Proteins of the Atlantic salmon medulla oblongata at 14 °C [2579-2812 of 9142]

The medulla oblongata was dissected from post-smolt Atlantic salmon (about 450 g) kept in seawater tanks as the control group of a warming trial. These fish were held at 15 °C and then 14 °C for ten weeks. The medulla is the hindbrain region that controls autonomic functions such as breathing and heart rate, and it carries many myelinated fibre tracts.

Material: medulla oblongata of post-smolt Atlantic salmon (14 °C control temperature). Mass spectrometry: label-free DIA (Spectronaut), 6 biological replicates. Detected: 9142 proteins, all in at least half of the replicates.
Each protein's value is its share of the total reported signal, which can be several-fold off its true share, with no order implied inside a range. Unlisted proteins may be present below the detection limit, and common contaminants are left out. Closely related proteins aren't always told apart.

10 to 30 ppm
gene,description
aaas,Aladin
adam11,Disintegrin and metalloproteinase domain-containing protein 11 isoform X1
aldh16a1,Aldehyde dehydrogenase family 16 member A1
AMPL,Cytosol aminopeptidase
apip,Methylthioribulose-1-phosphate dehydratase
ARPC5,Actin-related protein 2/3 complex subunit 5
arpin,Arpin
asl,Argininosuccinate lyase
atox1,Copper transport protein ATOX1 isoform X1
camlg,Calcium signal-modulating cyclophilin ligand
cmbl,Carboxymethylenebutenolidase homolog
cntfr,Ciliary neurotrophic factor receptor subunit alpha
CO7,Complement component C7
cog3,Conserved oligomeric Golgi complex subunit 3
crabp2,Cellular retinoic acid-binding protein 2
CSN3,COP9 signalosome complex subunit 3
DCTN5,Dynactin subunit 5
ddx3x,RNA helicase
DHRS1,Dehydrogenase/reductase SDR family member 1
DHRS4,Dehydrogenase/reductase SDR family member 4
dhx30,RNA helicase
dmxl1,DmX-like protein 1 isoform X1
dnajb4,DnaJ homolog subfamily B member 4 isoform X1
EIF3J,Eukaryotic translation initiation factor 3 subunit J
elavl2,ELAV-like protein
FA49B,CYFIP-related Rac1 interactor B
fdft1,Squalene synthase
GALK2,N-acetylgalactosamine kinase
get4,Golgi to ER traffic protein 4 homolog
gmpaa,Mannose-1-phosphate guanyltransferase alpha-A isoform X1
gss,Glutathione synthetase
hypk,Huntingtin-interacting protein K
KBL,"2-amino-3-ketobutyrate coenzyme A ligase, mitochondrial"
klc1,Kinesin light chain
LOC100136579,Apolipoprotein B-100 isoform X2
LOC100194664,Vps20-associated 1 like 1
LOC100194670,Aflatoxin B1 aldehyde reductase member 2
LOC100194717,Eukaryotic peptide chain release factor subunit 1
LOC100380647,Guanine nucleotide-binding protein G(I) subunit alpha-1
LOC106560870,Cadherin-13-like isoform X1
LOC106561157,Ras-specific guanine nucleotide-releasing factor 2-like
LOC106561757,"Sulfide:quinone oxidoreductase, mitochondrial-like isoform X1"
LOC106562047,Heterogeneous nuclear ribonucleoprotein K
LOC106562701,Acidic leucine-rich nuclear phosphoprotein 32 family member
LOC106562938,MOB kinase activator 1B
LOC106563006,G protein-coupled receptor kinase
LOC106563191,S-adenosylmethionine synthase
LOC106563217,Protein KIAA1045 homolog isoform X1
LOC106564395,Uncharacterized protein isoform X1
LOC106564746,Aminopeptidase
LOC106564869,non-specific serine/threonine protein kinase
LOC106565165,Protein KIAA1045-like isoform X1
LOC106565177,Voltage-dependent calcium channel subunit alpha-2/delta-2-like
LOC106565229,"Keratin, type I cytoskeletal 18-like"
LOC106565399,Engulfment and cell motility protein 2-like isoform X1
LOC106566059,Glutathione peroxidase
LOC106566209,Poly(RC)-binding protein 2-like isoform X1
LOC106566479,Protein NDRG3-like isoform X1
LOC106566493,Plexin A3-like isoform X1
LOC106567092,Ganglioside-induced differentiation-associated protein 1-like 1
LOC106567100,Adenosine deaminase
LOC106567578,Adapter molecule crk-like
LOC106567630,Heterogeneous nuclear ribonucleoprotein L-like isoform X1
LOC106567667,Protein phosphatase 1E-like
LOC106568098,Eukaryotic peptide chain release factor subunit 1
LOC106568349,Septin
LOC106568645,Fibrinogen C domain-containing protein 1-like isoform X1
LOC106568852,Glypican-1-like
LOC106569807,non-specific serine/threonine protein kinase
LOC106569837,non-specific serine/threonine protein kinase
LOC106570326,Large proline-rich protein BAG6
LOC106570498,Tubulointerstitial nephritis antigen-like
LOC106570619,Calcium-binding mitochondrial carrier protein SCaMC-2 isoform X1
LOC106570631,Programmed cell death 6-interacting protein-like
LOC106571011,Ethanolaminephosphotransferase 1-like
LOC106571124,non-specific serine/threonine protein kinase
LOC106571204,Serine/threonine protein phosphatase 2A regulatory subunit
LOC106571902,IQ motif and SEC7 domain-containing protein 1-like isoform X1
LOC106571964,Charged multivesicular body protein 4c-like
LOC106572444,Proteolipid protein 2-like
LOC106572556,RNA helicase
LOC106572832,Phosphoinositide phospholipase C
LOC106573004,Isocitrate dehydrogenase
LOC106573224,Liprin-beta-2-like isoform X1
LOC106573503,Tropomyosin alpha-1 chain-like isoform X1
LOC106573818,Calreticulin
LOC106574295,Basic leucine zipper and W2 domain-containing protein 1-A-like
LOC106575122,Neural cell adhesion molecule 2-like isoform X1
LOC106575684,"Propionyl-CoA carboxylase alpha chain, mitochondrial-like"
LOC106575763,"Arf-GAP with GTPase, ANK repeat and PH domain-containing protein 1"
LOC106576033,Leukotriene A(4) hydrolase
LOC106576218,"Enoyl-CoA hydratase domain-containing protein 3, mitochondrial-like isoform X1"
LOC106576940,PDZ domain-containing protein 8-like
LOC106577062,Ryanodine receptor 2-like
LOC106577393,Protein transport protein Sec31A-like isoform X1
LOC106577531,Basal cell adhesion molecule-like isoform X1
LOC106578451,choline-phosphate cytidylyltransferase
LOC106579004,Stress-activated protein kinase JNK
LOC106579024,Vesicle transport through interaction with t-SNAREs homolog 1A-like isoform X1
LOC106579514,Phospholipid-transporting ATPase
LOC106579638,Guanine nucleotide-binding protein G(Olf) subunit alpha-like isoform X1
LOC106579727,Valine--tRNA ligase
LOC106579890,GTPase-activating protein and VPS9 domain-containing protein 1-like isoform X1
LOC106580333,Oxysterol-binding protein
LOC106580346,S-adenosylmethionine synthase
LOC106580895,Synaptosomal-associated protein
LOC106581034,Protein unc-119 homolog A-like
LOC106581042,Vacuolar protein sorting-associated protein 53 homolog
LOC106581949,ubiquitinyl hydrolase 1
LOC106582031,Inosine-uridine preferring nucleoside hydrolase-like isoform X1
LOC106582132,ATP-dependent (S)-NAD(P)H-hydrate dehydratase
LOC106582306,Signal transducing adapter molecule 2-like
LOC106582665,Dynactin subunit 2 isoform X1
LOC106582698,DCC-interacting protein 13-alpha-like isoform X1
LOC106583132,DnaJ homolog subfamily C member 11-like
LOC106583188,ubiquitinyl hydrolase 1
LOC106583316,Sodium/potassium-transporting ATPase subunit alpha
LOC106583942,Tumor suppressor candidate 5 homolog
LOC106584072,Desmoplakin-like isoform X1
LOC106584165,RRP15-like protein
LOC106585069,Prisilkin-39-like
LOC106586249,Alkylglycerone-phosphate synthase
LOC106586313,UBX domain-containing protein 4-like isoform X1
LOC106586892,Syntaxin-binding protein 5-like isoform X2
LOC106588160,26S proteasome non-ATPase regulatory subunit 4
LOC106588177,Sorting nexin-27-like isoform X1
LOC106588250,E2/E3 hybrid ubiquitin-protein ligase UBE2O-like isoform X1
LOC106588341,Ubiquitin carboxyl-terminal hydrolase
LOC106589402,Neurexin-1a-like isoform X1
LOC106589411,Protein kinase C
LOC106589450,Protein mono-ADP-ribosyltransferase PARP9 isoform X1
LOC106590151,"39S ribosomal protein L15, mitochondrial"
LOC106590835,GTP-binding protein 1-like
LOC106591177,ubiquitinyl hydrolase 1
LOC106591320,epsin-2-like
LOC106592473,Serine/threonine-protein kinase DCLK2-like
LOC106592621,Calcium-regulated heat stable protein 1-like
LOC106592768,Ryanodine receptor 2-like
LOC106593828,Translocation protein SEC63 homolog isoform X1
LOC106594851,Vacuolar protein-sorting-associated protein 36-like
LOC106594940,Neurocalcin-delta A-like
LOC106595673,Complement factor H-like
LOC106596021,non-specific serine/threonine protein kinase
LOC106597499,Endoplasmic reticulum resident protein 44-like
LOC106598624,Galectin
LOC106599247,3-dehydrosphinganine reductase
LOC106599624,"1-phosphatidylinositol 4,5-bisphosphate phosphodiesterase"
LOC106600038,protein-tyrosine-phosphatase
LOC106600492,"Succinate dehydrogenase cytochrome b560 subunit, mitochondrial"
LOC106600842,Chromobox protein homolog 1-like
LOC106601547,Nucleobindin-1-like
LOC106601790,Aminoacyl tRNA synthase complex-interacting multifunctional protein 2-like
LOC106602664,NAD(P)(+)--arginine ADP-ribosyltransferase
LOC106602691,Double C2-like domain-containing protein beta
LOC106602804,40S ribosomal protein S6
LOC106602948,High mobility group protein B3-like isoform X1
LOC106603088,Heterogeneous nuclear ribonucleoprotein U-like protein 1 isoform X1
LOC106603382,Neuroligin-3-like isoform X1
LOC106604040,Cell adhesion molecule 2-like
LOC106604740,Phospholipid-transporting ATPase
LOC106604792,Protocadherin alpha-C2-like
LOC106605401,Valine--tRNA ligase
LOC106605423,NAC-alpha domain-containing protein 1-like
LOC106606057,Anoctamin
LOC106606941,"Protein SCO1 homolog, mitochondrial-like isoform X1"
LOC106607285,DnaJ homolog subfamily C member 7-like isoform X1
LOC106607439,Parvalbumin
LOC106607941,Protein SOGA3-like
LOC106608114,Platelet-activating factor acetylhydrolase
LOC106608255,ER membrane protein complex subunit 7
LOC106608335,SH3 domain-binding glutamic acid-rich-like protein
LOC106608492,Ciliary neurotrophic factor
LOC106608861,Prostaglandin reductase 1
LOC106608928,"Phosphatidylinositol-3,5-bisphosphate 3-phosphatase"
LOC106608940,Carboxylic ester hydrolase
LOC106609124,"Lamina-associated polypeptide 2, isoforms beta/gamma-like isoform X1"
LOC106609255,Synapsin-3-like
LOC106610596,Bifunctional glutamate/proline--tRNA ligase-like
LOC106610627,Ena/VASP-like protein isoform X1
LOC106611231,Protein transport protein SEC23
LOC106612372,Rho GTPase-activating protein 35-like
LOC106612446,NADPH--cytochrome P450 reductase
LOC106612814,Flotillin
LOC106613246,Programmed cell death protein 10-like
mapre1,Microtubule-associated protein RP/EB family member 1
mblac1,Metallo-beta-lactamase domain-containing protein 1
mfi2,Serotransferrin
MRP,MARCKS-related protein
mrpl17,"39S ribosomal protein L17, mitochondrial"
MT-ND4,NADH-ubiquinone oxidoreductase chain 4
mthfd1,"C-1-tetrahydrofolate synthase, cytoplasmic"
nebl,Nebulette
NEC2,Neuroendocrine convertase 2
nkiras1,NF-kappa-B inhibitor-interacting Ras-like protein 1
P84408,Histone H1
PAPS2,Bifunctional 3-phosphoadenosine 5-phosphosulfate synthetase 2
pgm1,"phosphoglucomutase (alpha-D-glucose-1,6-bisphosphate-dependent)"
pin4,Peptidyl-prolyl cis-trans isomerase
pip4k2a,Phosphatidylinositol 5-phosphate 4-kinase type-2 alpha
pk,Pyruvate kinase
pla2g6,phospholipase A2
pmpcb,Mitochondrial-processing peptidase subunit beta
ppm1f,Protein phosphatase 1F
PPME1,Protein phosphatase methylesterase 1
PPT1,Palmitoyl-protein thioesterase 1
prkar1a,cAMP-dependent protein kinase type I-alpha regulatory subunit
ptpn5,protein-tyrosine-phosphatase
PURA2,Adenylosuccinate synthetase
RBBP9,Retinoblastoma-binding protein 9
RL24,60S ribosomal protein L24
RPE,Ribulose-phosphate 3-epimerase
rpl5a,60S ribosomal protein L5
RSMB,Small nuclear ribonucleoprotein-associated protein
rsu1,Ras suppressor protein 1 isoform X1
RT31,"28S ribosomal protein S31, mitochondrial"
sart3,Squamous cell carcinoma antigen recognized by T-cells 3 isoform X1
sf3b3,Splicing factor 3B subunit 3
SFRS9,"Splicing factor, arginine/serine-rich 9"
sirt5,"NAD-dependent protein deacylase sirtuin-5, mitochondrial"
SLAF7,SLAM family member 7
slc17a6,Vesicular glutamate transporter 2
SSRD,Translocon-associated protein subunit delta
stk24,Serine/threonine-protein kinase 24
SYLC,leucine--tRNA ligase
synm,Synemin
syt3,Synaptotagmin-3
TBCD,Tubulin-specific chaperone D
th,Tyrosine 3-monooxygenase
tkfc,Triokinase/FMN cyclase
tmco1,Calcium load-activated calcium channel
unc45a,Protein unc-45 homolog A
vwa8,von Willebrand factor A domain-containing protein 8
xylb,Xylulose kinase
zadh2,Zinc-binding alcohol dehydrogenase domain-containing protein 2